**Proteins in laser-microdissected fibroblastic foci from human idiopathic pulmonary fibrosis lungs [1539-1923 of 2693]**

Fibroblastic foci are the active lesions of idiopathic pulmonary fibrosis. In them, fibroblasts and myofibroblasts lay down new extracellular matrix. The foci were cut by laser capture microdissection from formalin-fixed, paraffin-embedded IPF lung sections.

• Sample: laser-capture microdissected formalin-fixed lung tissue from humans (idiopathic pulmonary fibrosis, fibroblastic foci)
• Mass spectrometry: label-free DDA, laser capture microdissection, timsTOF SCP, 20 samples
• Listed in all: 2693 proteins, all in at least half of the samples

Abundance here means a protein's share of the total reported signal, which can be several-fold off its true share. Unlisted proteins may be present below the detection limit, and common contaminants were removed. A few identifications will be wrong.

1539. SDHB [24 ppm, seen in 18 of 20]
1540. DCXR [24 ppm]
1541. FYCO1 [24 ppm]
1542. RP2 [24 ppm]
1543. PITPNB [24 ppm]
1544. TMED7 [24 ppm]
1545. SUMF2 [24 ppm]
1546. ETHE1 [24 ppm]
1547. RAB34 [24 ppm]
1548. SAE1 [24 ppm]
1549. GBA1 [24 ppm, seen in 19 of 20]
1550. PRPF8 [24 ppm, seen in 19 of 20]
1551. NIPSNAP1 [24 ppm]
1552. ITGAM [24 ppm]
1553. FBLIM1 [24 ppm]
1554. COL4A5 [24 ppm]
1555. MARS1 [24 ppm]
1556. PDCD5 [24 ppm]
1557. S100P [24 ppm]
1558. ATP5MG [24 ppm]
1559. CDH13 [23 ppm, seen in 17 of 20]
1560. PBXIP1 [23 ppm]
1561. PFN2 [23 ppm]
1562. STING1 [23 ppm, seen in 19 of 20]
1563. HGS [23 ppm]
1564. TMX3 [23 ppm]
1565. LRRC47 [23 ppm]
1566. SPCS3 [23 ppm]
1567. ABCF1 [23 ppm, seen in 14 of 20]
1568. PPP2CB [23 ppm]
1569. CD99 [23 ppm]
1570. CARS1 [23 ppm, seen in 18 of 20]
1571. TRAPPC3 [23 ppm]
1572. ABI1 [23 ppm]
1573. SWAP70 [23 ppm, seen in 19 of 20]
1574. TAX1BP3 [23 ppm]
1575. H1-10 [23 ppm]
1576. CD63 [23 ppm]
1577. GCA [23 ppm, seen in 19 of 20]
1578. ERBIN [23 ppm, seen in 18 of 20]
1579. DCAF1 [23 ppm, seen in 19 of 20]
1580. RAB8A [23 ppm]
1581. RPS17 [23 ppm]
1582. NARS1 [23 ppm]
1583. TOM1 [23 ppm]
1584. ITGA2 [22 ppm, seen in 19 of 20]
1585. AP1M2 [22 ppm]
1586. IGHV1-69 [22 ppm, seen in 19 of 20]
1587. PABPC4 [22 ppm]
1588. RTRAF [22 ppm]
1589. CST3 [22 ppm]
1590. PRAF2 [22 ppm]
1591. EIF5 [22 ppm, seen in 17 of 20]
1592. NDUFA10 [22 ppm, seen in 19 of 20]
1593. MTCH2 [22 ppm]
1594. CASK [22 ppm, seen in 18 of 20]
1595. RAC2 [22 ppm]
1596. HABP2 [22 ppm]
1597. HNRNPH2 [22 ppm]
1598. MACROH2A2 [22 ppm]
1599. G3BP1 [22 ppm, seen in 18 of 20]
1600. CAMP [22 ppm]
1601. ACSL3 [22 ppm]
1602. DCPS [22 ppm]
1603. AGO2 [22 ppm, seen in 19 of 20]
1604. GLS [22 ppm]
1605. DAG1 [22 ppm, seen in 19 of 20]
1606. IGHA2 [22 ppm]
1607. UQCRB [22 ppm, seen in 19 of 20]
1608. TPP1 [22 ppm, seen in 18 of 20]
1609. ITGB5 [22 ppm]
1610. ACSL1 [21 ppm, seen in 19 of 20]
1611. CTHRC1 [21 ppm, seen in 19 of 20]
1612. AP2S1 [21 ppm]
1613. EMD [21 ppm]
1614. HNMT [21 ppm]
1615. TOMM20 [21 ppm]
1616. RBM12B [21 ppm, seen in 12 of 20]
1617. LTBP4 [21 ppm, seen in 19 of 20]
1618. ZG16B [21 ppm, seen in 19 of 20]
1619. FKBP4 [21 ppm, seen in 19 of 20]
1620. APOL2 [21 ppm, seen in 17 of 20]
1621. IPO5 [21 ppm, seen in 19 of 20]
1622. PMPCB [21 ppm, seen in 15 of 20]
1623. MRPS26 [21 ppm, seen in 16 of 20]
1624. GPX4 [21 ppm, seen in 19 of 20]
1625. ATP13A1 [21 ppm, seen in 13 of 20]
1626. SNAP23 [21 ppm, seen in 19 of 20]
1627. NENF [21 ppm]
1628. SYNGR2 [21 ppm]
1629. VDAC3 [21 ppm, seen in 18 of 20]
1630. SRP54 [21 ppm, seen in 19 of 20]
1631. ENDOD1 [21 ppm]
1632. PIERCE1 [21 ppm, seen in 15 of 20]
1633. CDH1 [21 ppm]
1634. FKBP2 [21 ppm]
1635. COL5A3 [21 ppm, seen in 19 of 20]
1636. MUCL1 [21 ppm]
1637. DDRGK1 [20 ppm]
1638. TOMM70 [20 ppm, seen in 19 of 20]
1639. GALNT2 [20 ppm, seen in 18 of 20]
1640. RAP1A [20 ppm]
1641. CDH11 [20 ppm, seen in 16 of 20]
1642. GPX8 [20 ppm, seen in 15 of 20]
1643. C8B [20 ppm]
1644. CLEC16A [20 ppm]
1645. VPS28 [20 ppm]
1646. CPT1A [20 ppm]
1647. OSBP [20 ppm, seen in 19 of 20]
1648. RNF20 [20 ppm, seen in 19 of 20]
1649. EPB41L3 [20 ppm]
1650. DNAI7 [20 ppm, seen in 18 of 20]
1651. NAP1L1 [20 ppm, seen in 19 of 20]
1652. BSG [20 ppm, seen in 19 of 20]
1653. SCRN1 [20 ppm]
1654. PPP2R2A [20 ppm, seen in 19 of 20]
1655. AZU1 [20 ppm, seen in 19 of 20]
1656. RAB35 [20 ppm]
1657. IGLV2-11 [20 ppm, seen in 14 of 20]
1658. TRA2B [20 ppm]
1659. VWA1 [20 ppm]
1660. ZNF185 [20 ppm, seen in 16 of 20]
1661. RPL36 [20 ppm]
1662. CYBB [20 ppm]
1663. PARP1 [20 ppm, seen in 19 of 20]
1664. PFDN2 [20 ppm]
1665. PLGRKT [19 ppm]
1666. TNFSF13 [19 ppm, seen in 19 of 20]
1667. SNRPE [19 ppm]
1668. MBOAT7 [19 ppm]
1669. SNX12 [19 ppm]
1670. CTSL [19 ppm]
1671. PSMB8 [19 ppm]
1672. SUCLG1 [19 ppm, seen in 19 of 20]
1673. RBMS1 [19 ppm]
1674. HMGN2 [19 ppm]
1675. SLC44A2 [19 ppm, seen in 19 of 20]
1676. DTX2 [19 ppm, seen in 12 of 20]
1677. GORASP2 [19 ppm]
1678. TINAGL1 [19 ppm, seen in 18 of 20]
1679. PCDHGC4 [19 ppm]
1680. CHTOP [19 ppm, seen in 17 of 20]
1681. MGST2 [19 ppm]
1682. HUWE1 [19 ppm, seen in 18 of 20]
1683. STAMBP [19 ppm, seen in 17 of 20]
1684. GNAQ [19 ppm]
1685. XPNPEP1 [19 ppm]
1686. IGHV3-15 [19 ppm, seen in 19 of 20]
1687. TMOD1 [19 ppm, seen in 19 of 20]
1688. EXOC4 [19 ppm]
1689. EIF5B [18 ppm, seen in 19 of 20]
1690. DIABLO [18 ppm, seen in 19 of 20]
1691. EML1 [18 ppm, seen in 19 of 20]
1692. PITPNA [18 ppm]
1693. VAMP2 [18 ppm, seen in 19 of 20]
1694. DENR [18 ppm]
1695. ZNF326 [18 ppm, seen in 12 of 20]
1696. RAP2B [18 ppm]
1697. RPA2 [18 ppm]
1698. CACNA2D1 [18 ppm, seen in 19 of 20]
1699. WDR44 [18 ppm, seen in 19 of 20]
1700. RAB32 [18 ppm, seen in 19 of 20]
1701. CEP290 [18 ppm, seen in 18 of 20]
1702. AGT [18 ppm]
1703. FAM98B [18 ppm, seen in 19 of 20]
1704. STAT5A [18 ppm]
1705. RIGI [18 ppm, seen in 17 of 20]
1706. FUNDC2 [18 ppm, seen in 18 of 20]
1707. FAM114A1 [18 ppm, seen in 12 of 20]
1708. RDH11 [18 ppm]
1709. CBX1 [18 ppm]
1710. COX6B1 [18 ppm, seen in 18 of 20]
1711. PLOD3 [18 ppm, seen in 18 of 20]
1712. THRAP3 [18 ppm]
1713. IGLV3-10 [18 ppm, seen in 18 of 20]
1714. PLA2G2A [18 ppm, seen in 18 of 20]
1715. TOLLIP [18 ppm]
1716. NOMO1 [18 ppm, seen in 17 of 20]
1717. REXO2 [18 ppm]
1718. ATP6V1F [18 ppm, seen in 19 of 20]
1719. RBP4 [17 ppm]
1720. TAPBP [17 ppm]
1721. SMC3 [17 ppm, seen in 19 of 20]
1722. DAB2 [17 ppm]
1723. CHMP2A [17 ppm, seen in 19 of 20]
1724. AGFG1 [17 ppm]
1725. HOOK3 [17 ppm, seen in 19 of 20]
1726. ATAD3B [17 ppm, seen in 18 of 20]
1727. ACADSB [17 ppm]
1728. PPP3R1 [17 ppm]
1729. PDCD10 [17 ppm]
1730. SCEL [17 ppm, seen in 19 of 20]
1731. STXBP2 [17 ppm]
1732. CDIPT [17 ppm, seen in 19 of 20]
1733. IDH3B [17 ppm, seen in 19 of 20]
1734. NUDT21 [17 ppm, seen in 18 of 20]
1735. NFIB [17 ppm, seen in 19 of 20]
1736. FAH [17 ppm]
1737. MMP2 [17 ppm, seen in 15 of 20]
1738. CDV3 [17 ppm]
1739. EPS15L1 [17 ppm]
1740. COPS3 [17 ppm]
1741. SRC [17 ppm]
1742. CTSC [17 ppm]
1743. FXR1 [17 ppm]
1744. PPP1R18 [17 ppm]
1745. C1orf198 [17 ppm]
1746. RRAGB [17 ppm]
1747. IGLV1-51 [17 ppm]
1748. LSM6 [16 ppm, seen in 17 of 20]
1749. NDUFS3 [16 ppm]
1750. TIMM9 [16 ppm]
1751. PFDN6 [16 ppm]
1752. DYSF [16 ppm, seen in 19 of 20]
1753. DNM1L [16 ppm, seen in 19 of 20]
1754. BCLAF1 [16 ppm, seen in 19 of 20]
1755. PLB1 [16 ppm, seen in 18 of 20]
1756. DLG1 [16 ppm, seen in 17 of 20]
1757. EMILIN2 [16 ppm]
1758. ARF6 [16 ppm, seen in 19 of 20]
1759. TOR1AIP1 [16 ppm, seen in 19 of 20]
1760. RBP1 [16 ppm, seen in 19 of 20]
1761. CYC1 [16 ppm]
1762. ACTBL2 [16 ppm, seen in 18 of 20]
1763. ALG5 [16 ppm, seen in 13 of 20]
1764. NDUFB11 [16 ppm]
1765. STAM2 [16 ppm]
1766. INF2 [16 ppm, seen in 18 of 20]
1767. ITIH3 [16 ppm, seen in 19 of 20]
1768. CAP2 [16 ppm, seen in 19 of 20]
1769. MGST3 [16 ppm]
1770. OSTF1 [16 ppm, seen in 19 of 20]
1771. OXSR1 [16 ppm]
1772. NFKB1 [16 ppm, seen in 19 of 20]
1773. HNRNPA0 [16 ppm, seen in 16 of 20]
1774. ATP6V1D [16 ppm, seen in 17 of 20]
1775. APOC1 [16 ppm, seen in 18 of 20]
1776. GIMAP4 [16 ppm]
1777. TRIP10 [16 ppm, seen in 19 of 20]
1778. RCN2 [16 ppm, seen in 18 of 20]
1779. FAU [16 ppm]
1780. GALK1 [16 ppm]
1781. TSG101 [15 ppm, seen in 17 of 20]
1782. CRKL [15 ppm, seen in 19 of 20]
1783. ALYREF [15 ppm, seen in 18 of 20]
1784. COPS5 [15 ppm]
1785. IQGAP2 [15 ppm, seen in 19 of 20]
1786. CTBP2 [15 ppm, seen in 16 of 20]
1787. VAV1 [15 ppm, seen in 13 of 20]
1788. PGK2 [15 ppm, seen in 15 of 20]
1789. GET3 [15 ppm]
1790. API5 [15 ppm, seen in 19 of 20]
1791. SEC11A [15 ppm, seen in 19 of 20]
1792. PMVK [15 ppm]
1793. ITGA3 [15 ppm, seen in 16 of 20]
1794. HRAS [15 ppm]
1795. NDUFA9 [15 ppm]
1796. CPSF6 [15 ppm]
1797. EDF1 [15 ppm, seen in 18 of 20]
1798. ACBD3 [15 ppm]
1799. SCAMP2 [15 ppm, seen in 16 of 20]
1800. ACADS [15 ppm, seen in 18 of 20]
1801. C4A [15 ppm, seen in 18 of 20]
1802. GAS2L2 [15 ppm, seen in 16 of 20]
1803. SCCPDH [15 ppm]
1804. PDCD6 [15 ppm, seen in 19 of 20]
1805. DPP7 [15 ppm]
1806. UFM1 [15 ppm]
1807. RBX1 [15 ppm]
1808. UBE2I [15 ppm, seen in 18 of 20]
1809. SCAMP3 [15 ppm]
1810. DYNC1LI1 [15 ppm, seen in 19 of 20]
1811. CACYBP [15 ppm]
1812. PODXL [15 ppm, seen in 19 of 20]
1813. BROX [15 ppm]
1814. PPM1F [15 ppm]
1815. FCER1G [15 ppm]
1816. NASP [15 ppm, seen in 19 of 20]
1817. NPTN [15 ppm]
1818. MCU [15 ppm, seen in 19 of 20]
1819. HSPA12B [15 ppm, seen in 19 of 20]
1820. NUDT5 [15 ppm]
1821. ACOT13 [15 ppm, seen in 19 of 20]
1822. SUPT16H [15 ppm]
1823. DCTN4 [15 ppm, seen in 19 of 20]
1824. AQP1 [15 ppm, seen in 19 of 20]
1825. DNAH1 [15 ppm, seen in 17 of 20]
1826. CHMP6 [15 ppm]
1827. VBP1 [15 ppm]
1828. PRG3 [15 ppm, seen in 18 of 20]
1829. CHD4 [15 ppm]
1830. EIF2AK2 [14 ppm]
1831. RHOC [14 ppm, seen in 19 of 20]
1832. HLA-DQB1 [14 ppm]
1833. ORM2 [14 ppm, seen in 18 of 20]
1834. NIT2 [14 ppm, seen in 18 of 20]
1835. ROCK1 [14 ppm, seen in 16 of 20]
1836. IGKV4-1 [14 ppm, seen in 18 of 20]
1837. SYK [14 ppm, seen in 17 of 20]
1838. SEPTIN6 [14 ppm, seen in 19 of 20]
1839. ALDH1A2 [14 ppm, seen in 14 of 20]
1840. ERO1A [14 ppm, seen in 18 of 20]
1841. ITGB3 [14 ppm, seen in 17 of 20]
1842. GPAA1 [14 ppm, seen in 11 of 20]
1843. CPSF1 [14 ppm, seen in 12 of 20]
1844. SH3KBP1 [14 ppm, seen in 18 of 20]
1845. APOOL [14 ppm, seen in 16 of 20]
1846. RAB11FIP1 [14 ppm, seen in 19 of 20]
1847. FAM3C [14 ppm, seen in 17 of 20]
1848. UBE2M [14 ppm]
1849. GPC1 [14 ppm, seen in 18 of 20]
1850. RPL37A [14 ppm, seen in 19 of 20]
1851. MRPL12 [14 ppm]
1852. MMP9 [14 ppm, seen in 19 of 20]
1853. RUFY1 [14 ppm, seen in 16 of 20]
1854. IL16 [14 ppm, seen in 18 of 20]
1855. ANK2 [14 ppm]
1856. LY6D [14 ppm]
1857. NUP107 [14 ppm, seen in 16 of 20]
1858. IGLV3-27 [14 ppm]
1859. NEK9 [14 ppm, seen in 18 of 20]
1860. ITPR1 [14 ppm]
1861. WIPF1 [14 ppm, seen in 19 of 20]
1862. GMPPA [14 ppm]
1863. SSPN [14 ppm, seen in 19 of 20]
1864. TCOF1 [14 ppm, seen in 19 of 20]
1865. AGL [14 ppm]
1866. EMC1 [14 ppm, seen in 17 of 20]
1867. COL11A2 [14 ppm, seen in 14 of 20]
1868. NDUFA6 [14 ppm, seen in 18 of 20]
1869. ATP1B3 [14 ppm]
1870. IGHV5-51 [14 ppm, seen in 18 of 20]
1871. ARPP19 [14 ppm]
1872. SH3D19 [14 ppm, seen in 18 of 20]
1873. RMDN3 [14 ppm]
1874. NHERF1 [13 ppm]
1875. HM13 [13 ppm, seen in 19 of 20]
1876. POTEI [13 ppm, seen in 16 of 20]
1877. SART3 [13 ppm]
1878. SERPINB8 [13 ppm]
1879. CCDC124 [13 ppm]
1880. TATDN1 [13 ppm, seen in 15 of 20]
1881. STK3 [13 ppm]
1882. LAMP2 [13 ppm, seen in 19 of 20]
1883. PFKFB2 [13 ppm, seen in 16 of 20]
1884. BST2 [13 ppm, seen in 19 of 20]
1885. KLK5 [13 ppm, seen in 17 of 20]
1886. CUL5 [13 ppm, seen in 16 of 20]
1887. AAMDC [13 ppm, seen in 19 of 20]
1888. AGER [13 ppm, seen in 14 of 20]
1889. CRYL1 [13 ppm, seen in 17 of 20]
1890. CCAR2 [13 ppm, seen in 17 of 20]
1891. ACAT2 [13 ppm]
1892. UFC1 [13 ppm, seen in 19 of 20]
1893. ITGA11 [13 ppm, seen in 14 of 20]
1894. OCRL [13 ppm, seen in 17 of 20]
1895. POM121C [13 ppm, seen in 13 of 20]
1896. NDUFS7 [13 ppm, seen in 19 of 20]
1897. CD34 [13 ppm, seen in 18 of 20]
1898. GUK1 [13 ppm]
1899. PIN1 [13 ppm]
1900. ITSN1 [13 ppm, seen in 18 of 20]
1901. PEAK1 [13 ppm, seen in 11 of 20]
1902. AFG3L2 [13 ppm]
1903. SUN2 [13 ppm, seen in 16 of 20]
1904. NUP93 [13 ppm, seen in 18 of 20]
1905. MTAP [13 ppm, seen in 16 of 20]
1906. IL36G [13 ppm]
1907. TFAM [13 ppm]
1908. SMS [13 ppm, seen in 13 of 20]
1909. DNAJB1 [13 ppm]
1910. SLC39A7 [13 ppm, seen in 18 of 20]
1911. PPT1 [13 ppm, seen in 19 of 20]
1912. RANGAP1 [13 ppm, seen in 19 of 20]
1913. DPM1 [13 ppm, seen in 19 of 20]
1914. ACTL6A [13 ppm]
1915. WASHC4 [13 ppm, seen in 19 of 20]
1916. HAGH [13 ppm, seen in 16 of 20]
1917. PAXX [13 ppm]
1918. CACNA1A [13 ppm]
1919. COPS4 [13 ppm, seen in 18 of 20]
1920. PTPN23 [13 ppm, seen in 17 of 20]
1921. MATN2 [13 ppm, seen in 16 of 20]
1922. PPM1A [13 ppm, seen in 15 of 20]
1923. MTCH1 [13 ppm]